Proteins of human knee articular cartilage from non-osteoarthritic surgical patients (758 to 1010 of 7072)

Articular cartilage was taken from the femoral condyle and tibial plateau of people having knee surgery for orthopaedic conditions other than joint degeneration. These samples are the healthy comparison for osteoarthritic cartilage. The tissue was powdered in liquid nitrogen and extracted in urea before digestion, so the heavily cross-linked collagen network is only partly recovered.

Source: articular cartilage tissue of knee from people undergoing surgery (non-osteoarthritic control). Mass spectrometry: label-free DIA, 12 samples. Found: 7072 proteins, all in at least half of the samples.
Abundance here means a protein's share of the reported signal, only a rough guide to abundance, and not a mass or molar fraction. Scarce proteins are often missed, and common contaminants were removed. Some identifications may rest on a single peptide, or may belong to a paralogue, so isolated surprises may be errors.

Gene name	Accession	Name	Share (%)
IGFBP6	P24592	Insulin-like growth factor-binding protein 6	0.018
PRKCSH	P14314	Glucosidase 2 subunit beta	0.018
RPL13A	P40429	Large ribosomal subunit protein uL13	0.018
PLEC	Q15149	Plectin	0.018
UGP2	Q16851	UTP--glucose-1-phosphate uridylyltransferase	0.018
PFN2	P35080	Profilin-2	0.018
PGM2	Q96G03	Phosphopentomutase	0.018
LUC7L2	Q9Y383	Putative RNA-binding protein Luc7-like 2	0.018
F13A1	P00488	Coagulation factor XIII A chain	0.018
RALY	Q9UKM9	RNA-binding protein Raly	0.018
GPX4	P36969	Phospholipid hydroperoxide glutathione peroxidase GPX4	0.018
ENPEP	Q07075	Glutamyl aminopeptidase	0.018
CD63	P08962	CD63 antigen	0.018
NAGK	Q9UJ70	N-acetyl-D-glucosamine kinase	0.018
TIMP1	P01033	Metalloproteinase inhibitor 1	0.018
ANP32A	P39687	Acidic leucine-rich nuclear phosphoprotein 32 family member A	0.018
PPP2CB	P62714	Serine/threonine-protein phosphatase 2A catalytic subunit beta isoform	0.018
ADK	P55263	Adenosine kinase	0.018
SSR1	P43307	Translocon-associated protein subunit alpha	0.018
NPEPPS	P55786	Puromycin-sensitive aminopeptidase	0.018
RPL23A	P62750	Large ribosomal subunit protein uL23	0.018
ERGIC1	Q969X5	Endoplasmic reticulum-Golgi intermediate compartment protein 1	0.018
PSMB1	P20618	Proteasome subunit beta type-1	0.018
CCT8	P50990	T-complex protein 1 subunit theta	0.018
RBMS3	Q6XE24	RNA-binding motif, single-stranded-interacting protein 3	0.018
TPM1	P09493	Tropomyosin alpha-1 chain	0.018
IGHV3-30/IGHV3-30-5	P01768	Immunoglobulin heavy variable 3-30	0.018
TMEM258	P61165	Dolichyl-diphosphooligosaccharide--protein glycosyltransferase subunit TMEM258	0.018
IFITM2	Q01629	Interferon-induced transmembrane protein 2	0.018
DPT	Q07507	Dermatopontin	0.017
ANP32B	Q92688	Acidic leucine-rich nuclear phosphoprotein 32 family member B	0.017
HLA-DRB1	P01911	HLA class II histocompatibility antigen, DRB1 beta chain	0.017
ACAT2	Q9BWD1	Acetyl-CoA acetyltransferase, cytosolic	0.017
ALDH1A1	P00352	Aldehyde dehydrogenase 1A1	0.017
CAPN2	P17655	Calpain-2 catalytic subunit	0.017
DYNLL2	Q96FJ2	Dynein light chain 2, cytoplasmic	0.017
CLIC1	O00299	Chloride intracellular channel protein 1	0.017
CFI	P05156	Complement factor I	0.017
ATXN7L3B	Q96GX2	Ataxin-7-like protein 3B	0.017
SLC39A14	Q15043	Metal cation symporter ZIP14	0.017
FBLN7	Q53RD9	Fibulin-7	0.017
MGLL	Q99685	Monoglyceride lipase	0.017
XYLT2	Q9H1B5	Xylosyltransferase 2	0.017
CD5L	O43866	CD5 antigen-like	0.017
XRCC5	P13010	X-ray repair cross-complementing protein 5	0.017
C6	P13671	Complement component C6	0.017
CCT5	P48643	T-complex protein 1 subunit epsilon	0.017
IGHV5-51	A0A0C4DH38	Immunoglobulin heavy variable 5-51	0.017
ECHDC1	Q9NTX5	Ethylmalonyl-CoA decarboxylase	0.017
ERH	P84090	Enhancer of rudimentary homolog	0.017
BDH2	Q9BUT1	Dehydrogenase/reductase SDR family member 6	0.017
ACADVL	P49748	Very long-chain specific acyl-CoA dehydrogenase, mitochondrial	0.017
GLUD2	P49448	Glutamate dehydrogenase 2, mitochondrial	0.017
VIT	Q6UXI7	Vitrin	0.017
RPS24	P62847	Small ribosomal subunit protein eS24	0.017
TNFRSF11B	O00300	Tumor necrosis factor receptor superfamily member 11B	0.017
MTHFD1	P11586	C-1-tetrahydrofolate synthase, cytoplasmic	0.017
APOD	P05090	Apolipoprotein D	0.017
EIF6	P56537	Eukaryotic translation initiation factor 6	0.017
C1RL	Q9NZP8	Complement C1r subcomponent-like protein	0.017
HSD17B10	Q99714	3-hydroxyacyl-CoA dehydrogenase type-2	0.017
AZGP1	P25311	Zinc-alpha-2-glycoprotein	0.017
FKBP11	Q9NYL4	Peptidyl-prolyl cis-trans isomerase FKBP11	0.017
ESYT1	Q9BSJ8	Extended synaptotagmin-1	0.017
ACKR1	Q16570	Atypical chemokine receptor 1	0.017
BST2	Q10589	Bone marrow stromal antigen 2	0.017
NACA	E9PAV3	Nascent polypeptide-associated complex subunit alpha, muscle-specific form	0.017
F9	P00740	Coagulation factor IX	0.017
RAC3	P60763	Ras-related C3 botulinum toxin substrate 3	0.017
CNN3	Q15417	Calponin-3	0.017
CNDP2	Q96KP4	Cytosolic non-specific dipeptidase	0.017
CLIC4	Q9Y696	Chloride intracellular channel protein 4	0.016
ECM1	Q16610	Extracellular matrix protein 1	0.016
ANXA11	P50995	Annexin A11	0.016
CNP	P09543	2',3'-cyclic-nucleotide 3'-phosphodiesterase	0.016
RPN2	P04844	Dolichyl-diphosphooligosaccharide--protein glycosyltransferase subunit 2	0.016
PLSCR4	Q9NRQ2	Phospholipid scramblase 4	0.016
SCARB2	Q14108	Lysosome membrane protein 2	0.016
ATP1B3	P54709	Sodium/potassium-transporting ATPase subunit beta-3	0.016
RPL15	P61313	Large ribosomal subunit protein eL15	0.016
MAL2	Q969L2	Protein MAL2	0.016
NID1	P14543	Nidogen-1	0.016
FKBP10	Q96AY3	Peptidyl-prolyl cis-trans isomerase FKBP10	0.016
GRHPR	Q9UBQ7	Glyoxylate reductase/hydroxypyruvate reductase	0.016
PDGFRL	Q15198	Platelet-derived growth factor receptor-like protein	0.016
PMP2	P02689	Myelin P2 protein	0.016
HNRNPA3	P51991	Heterogeneous nuclear ribonucleoprotein A3	0.016
SLC25A4	P12235	ADP/ATP translocase 1	0.016
COL3A1	P02461	Collagen alpha-1(III) chain	0.016
ACTR3	P61158	Actin-related protein 3	0.016
ILF3	Q12906	Interleukin enhancer-binding factor 3	0.016
RBMX	P38159	RNA-binding motif protein, X chromosome	0.016
HSPA9	P38646	Stress-70 protein, mitochondrial	0.016
CFHR5	Q9BXR6	Complement factor H-related protein 5	0.016
PSMB4	P28070	Proteasome subunit beta type-4	0.016
LRP1	Q07954	Prolow-density lipoprotein receptor-related protein 1	0.016
AZU1	P20160	Azurocidin	0.016
PRKAR2A	P13861	cAMP-dependent protein kinase type II-alpha regulatory subunit	0.016
RAB29	O14966	Ras-related protein Rab-7L1	0.016
CD14	P08571	Monocyte differentiation antigen CD14	0.016
ATL3	Q6DD88	Atlastin-3	0.016
FIBIN	Q8TAL6	Fin bud initiation factor homolog	0.016
CANX	P27824	Calnexin	0.016
LAMC1	P11047	Laminin subunit gamma-1	0.016
PCNA	P12004	Proliferating cell nuclear antigen	0.016
AIFM1	O95831	Apoptosis-inducing factor 1, mitochondrial	0.016
SMOC1	Q9H4F8	SPARC-related modular calcium-binding protein 1	0.016
TMEM119	Q4V9L6	Transmembrane protein 119	0.016
RNH1	P13489	Ribonuclease inhibitor	0.016
TRIR	Q9BQ61	Telomerase RNA component interacting RNase	0.016
PAFAH1B2	P68402	Platelet-activating factor acetylhydrolase IB subunit alpha2	0.016
MGST3	O14880	Glutathione S-transferase 3, mitochondrial	0.016
CCT3	P49368	T-complex protein 1 subunit gamma	0.016
MYDGF	Q969H8	Myeloid-derived growth factor	0.016
NAMPT	P43490	Nicotinamide phosphoribosyltransferase	0.016
SEPTIN7	Q16181	Septin-7	0.016
ATP6V0C	P27449	V-type proton ATPase 16 kDa proteolipid subunit c	0.016
RBM3	P98179	RNA-binding protein 3	0.016
SH3BGRL	O75368	Adapter SH3BGRL	0.016
LMAN1	P49257	Protein ERGIC-53	0.016
GLOD4	Q9HC38	Glyoxalase domain-containing protein 4	0.016
CLN8	Q9UBY8	Protein CLN8	0.016
ACTR1A	P61163	Alpha-centractin	0.016
ISYNA1	Q9NPH2	Inositol-3-phosphate synthase 1	0.016
PPA1	Q15181	Inorganic pyrophosphatase	0.016
CAPZB	P47756	F-actin-capping protein subunit beta	0.016
ARPC2	O15144	Actin-related protein 2/3 complex subunit 2	0.016
DDT	P30046	D-dopachrome decarboxylase	0.016
CHST9	Q7L1S5	Carbohydrate sulfotransferase 9	0.016
C4BPA	P04003	C4b-binding protein alpha chain	0.016
MOXD1	Q6UVY6	DBH-like monooxygenase protein 1	0.016
SNRPB	P14678	Small nuclear ribonucleoprotein-associated proteins B and B'	0.016
FASN	P49327	Fatty acid synthase	0.015
DDAH2	O95865	Putative hydrolase DDAH2	0.015
RAB14	P61106	Ras-related protein Rab-14	0.015
RPS15	P62841	Small ribosomal subunit protein uS19	0.015
RPL26	P61254	Large ribosomal subunit protein uL24	0.015
PTX3	P26022	Pentraxin-related protein PTX3	0.015
ERP29	P30040	Endoplasmic reticulum resident protein 29	0.015
C1QBP	Q07021	Complement component 1 Q subcomponent-binding protein, mitochondrial	0.015
SND1	Q7KZF4	Staphylococcal nuclease domain-containing protein 1	0.015
PDIA4	P13667	Protein disulfide-isomerase A4	0.015
HIBCH	Q6NVY1	3-hydroxyisobutyryl-CoA hydrolase, mitochondrial	0.015
CLTA	P09496	Clathrin light chain A	0.015
CPB2	Q96IY4	Carboxypeptidase B2	0.015
FAH	P16930	Fumarylacetoacetase	0.015
HBZ	P02008	Hemoglobin subunit zeta	0.015
RAD23B	P54727	UV excision repair protein RAD23 homolog B	0.015
RPL36	Q9Y3U8	Large ribosomal subunit protein eL36	0.015
HP1BP3	Q5SSJ5	Heterochromatin protein 1-binding protein 3	0.015
SNX6	Q9UNH7	Sorting nexin-6	0.015
CD151	P48509	CD151 antigen	0.015
COL10A1	Q03692	Collagen alpha-1(X) chain	0.015
EIF4A3	P38919	Eukaryotic initiation factor 4A-III	0.015
DDX17	Q92841	Probable ATP-dependent RNA helicase DDX17	0.015
CHST6	Q9GZX3	Carbohydrate sulfotransferase 6	0.015
BPGM	P07738	Bisphosphoglycerate mutase	0.015
RAB10	P61026	Ras-related protein Rab-10	0.015
GMDS	O60547	GDP-mannose 4,6 dehydratase	0.015
CPN2	P22792	Carboxypeptidase N subunit 2	0.015
SERPINA7	P05543	Thyroxine-binding globulin	0.015
PYGB	P11216	Glycogen phosphorylase, brain form	0.015
AMBP	P02760	Protein AMBP	0.015
P4HA1	P13674	Prolyl 4-hydroxylase subunit alpha-1	0.015
IGFBP3	P17936	Insulin-like growth factor-binding protein 3	0.015
SYPL1	Q16563	Synaptophysin-like protein 1	0.015
BANF1	O75531	Barrier-to-autointegration factor	0.015
PLIN3	O60664	Perilipin-3	0.015
GYG1	P46976	Glycogenin-1	0.015
PSMA2	P25787	Proteasome subunit alpha type-2	0.015
RAC2	P15153	Ras-related C3 botulinum toxin substrate 2	0.015
ALAD	P13716	Delta-aminolevulinic acid dehydratase	0.015
NID2	Q14112	Nidogen-2	0.015
GTF2A1	P52655	Transcription initiation factor IIA subunit 1	0.015
ALDH7A1	P49419	Alpha-aminoadipic semialdehyde dehydrogenase	0.015
SYNCRIP	O60506	Heterogeneous nuclear ribonucleoprotein Q	0.015
XYLB	O75191	Xylulose kinase	0.015
RAB21	Q9UL25	Ras-related protein Rab-21	0.014
ST13	P50502	Hsc70-interacting protein	0.014
ENO3	P13929	Beta-enolase	0.014
HNRNPA1	P09651	Heterogeneous nuclear ribonucleoprotein A1	0.014
VPS35	Q96QK1	Vacuolar protein sorting-associated protein 35	0.014
CPNE3	O75131	Copine-3	0.014
SCRN2	Q96FV2	Secernin-2	0.014
PTGR1	Q14914	Prostaglandin reductase 1	0.014
RPS27	P42677	Small ribosomal subunit protein eS27	0.014
CNIH4	Q9P003	Protein cornichon homolog 4	0.014
IGHV3-38	A0A0C4DH36	Probable non-functional immunoglobulin heavy variable 3-38	0.014
LRPAP1	P30533	Alpha-2-macroglobulin receptor-associated protein	0.014
ATP1A1	P05023	Sodium/potassium-transporting ATPase subunit alpha-1	0.014
HNMT	P50135	Histamine N-methyltransferase	0.014
UBE2D1/UBE2D4	P51668	Ubiquitin-conjugating enzyme E2 D1	0.014
CALU	O43852	Calumenin	0.014
PRKAR2B	P31323	cAMP-dependent protein kinase type II-beta regulatory subunit	0.014
CTSB	P07858	Cathepsin B	0.014
IGLV1-51	P01701	Immunoglobulin lambda variable 1-51	0.014
SAMHD1	Q9Y3Z3	Deoxynucleoside triphosphate triphosphohydrolase SAMHD1	0.014
ACAT1	P24752	Acetyl-CoA acetyltransferase, mitochondrial	0.014
CPQ	Q9Y646	Carboxypeptidase Q	0.014
FAM177A1	Q8N128	Protein FAM177A1	0.014
C11orf98	E9PRG8	Uncharacterized protein C11orf98	0.014
PPIC	P45877	Peptidyl-prolyl cis-trans isomerase C	0.014
SRI	P30626	Sorcin	0.014
MTPN	P58546	Myotrophin	0.014
ATP5ME	P56385	ATP synthase F(0) complex subunit e, mitochondrial	0.014
C7	P10643	Complement component C7	0.014
FKBP1A	P62942	Peptidyl-prolyl cis-trans isomerase FKBP1A	0.014
UQCR10	Q9UDW1	Cytochrome b-c1 complex subunit 9	0.014
ABHD5	Q8WTS1	1-acylglycerol-3-phosphate O-acyltransferase ABHD5	0.014
LAMA4	Q16363	Laminin subunit alpha-4	0.014
EEF1D	P29692	Elongation factor 1-delta	0.014
MTMR11	A4FU01	Myotubularin-related protein 11	0.014
MMP19	Q99542	Matrix metalloproteinase-19	0.014
AK3	Q9UIJ7	GTP:AMP phosphotransferase AK3, mitochondrial	0.014
HEBP2	Q9Y5Z4	Heme-binding protein 2	0.014
PPP1CB	P62140	Serine/threonine-protein phosphatase PP1-beta catalytic subunit	0.014
RPS23	P62266	Small ribosomal subunit protein uS12	0.014
BCAP31	P51572	B-cell receptor-associated protein 31	0.014
SGCD	Q92629	Delta-sarcoglycan	0.014
MYO1D	O94832	Unconventional myosin-Id	0.014
S100A9	P06702	Protein S100-A9	0.014
MVP	Q14764	Major vault protein	0.014
ANXA7	P20073	Annexin A7	0.014
UGDH	O60701	UDP-glucose 6-dehydrogenase	0.014
GSTM2	P28161	Glutathione S-transferase Mu 2	0.014
TECR	Q9NZ01	Very-long-chain enoyl-CoA reductase	0.014
CTSK	P43235	Cathepsin K	0.014
CRP	P02741	C-reactive protein	0.014
NARS1	O43776	Asparagine--tRNA ligase, cytoplasmic	0.014
RPL18A	Q02543	Large ribosomal subunit protein eL20	0.014
PABPC1	P11940	Polyadenylate-binding protein 1	0.014
REEP5	Q00765	Receptor expression-enhancing protein 5	0.013
PDHB	P11177	Pyruvate dehydrogenase E1 component subunit beta, mitochondrial	0.013
SDCBP	O00560	Syntenin-1	0.013
LRRC15	Q8TF66	Leucine-rich repeat-containing protein 15	0.013
BCAT1	P54687	Branched-chain-amino-acid aminotransferase, cytosolic	0.013
F12	P00748	Coagulation factor XII	0.013
GATD3	P0DPI2	Glutamine amidotransferase-like class 1 domain-containing protein 3, mitochondrial	0.013
FRK	P42685	Tyrosine-protein kinase FRK	0.013
CHI3L2	Q15782	Chitinase-3-like protein 2	0.013
NPTN	Q9Y639	Neuroplastin	0.013
ARL8A	Q96BM9	ADP-ribosylation factor-like protein 8A	0.013
CTTN	Q14247	Src substrate cortactin	0.013
MAGT1	Q9H0U3	Dolichyl-diphosphooligosaccharide--protein glycosyltransferase subunit MAGT1	0.013
CISD1	Q9NZ45	CDGSH iron-sulfur domain-containing protein 1	0.013
PFKP	Q01813	ATP-dependent 6-phosphofructokinase, platelet type	0.013
MRPS15	P82914	Small ribosomal subunit protein uS15m	0.013
MATN4	O95460	Matrilin-4	0.013
UQCRFS1	P47985	Cytochrome b-c1 complex subunit Rieske, mitochondrial	0.013
TMT1A	Q9H8H3	Thiol S-methyltransferase TMT1A	0.013
CACNA2D1	P54289	Voltage-dependent calcium channel subunit alpha-2/delta-1	0.013
SPCS2	Q15005	Signal peptidase complex subunit 2	0.013
ATP5IF1	Q9UII2	ATPase inhibitor, mitochondrial	0.013